Title: Gallus gallus ENTPD1 – Uncharacterized protein

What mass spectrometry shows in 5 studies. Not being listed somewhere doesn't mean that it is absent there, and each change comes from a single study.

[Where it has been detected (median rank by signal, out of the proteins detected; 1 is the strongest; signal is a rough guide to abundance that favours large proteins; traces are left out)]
- bursa of Fabricius (Gallus gallus with Reticuloendotheliosis virus) | #1600 of 5600 (1 study)
- DT40 cells | #2400 of 4100 (1 study)
- brain | #3700 of 6300 (1 study)

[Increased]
- chondrogenic micromass cultures from chicken embryonic limb bud chondroprogenitor cells; day 6 vs day 1 of chondrogenic culture: 2.7× (n=3)

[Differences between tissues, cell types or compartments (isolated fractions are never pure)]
- Gallus gallus embryo cells; migrasomes (collagen) vs cell body: 3.8× higher (n=3)
- Gallus gallus embryo cells; migrasomes (trypsin) vs cell body: 3.4× higher (n=2)